**Samd7 Sterile alpha motif domain-containing protein 7 in Mus musculus [Q8C8Y5]**

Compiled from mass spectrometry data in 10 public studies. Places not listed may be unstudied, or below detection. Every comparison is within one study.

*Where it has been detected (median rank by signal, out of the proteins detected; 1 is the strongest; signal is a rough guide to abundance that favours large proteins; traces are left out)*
neural retina [no. 2000 of 6200 (2 studies, 1500 to 2500)]
retina [no. 2500 of 5900 (6 studies, 1600 to 3600)]

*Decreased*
neural retina of mice at postnatal day 18 | rd10 (vehicle-treated) vs normal C57BL/6J | 1.6x (n=4)

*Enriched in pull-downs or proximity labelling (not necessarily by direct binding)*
anti-DDX41 or IgG immunoprecipitates from mouse retina | anti-DDX41 pull-down from wild-type vs IgG control pull-down | 12x (n=4)

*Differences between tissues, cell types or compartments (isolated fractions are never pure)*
Mus musculus | outer nuclear layer vs photoreceptor segments, in control mice | 6.6x higher (n=6)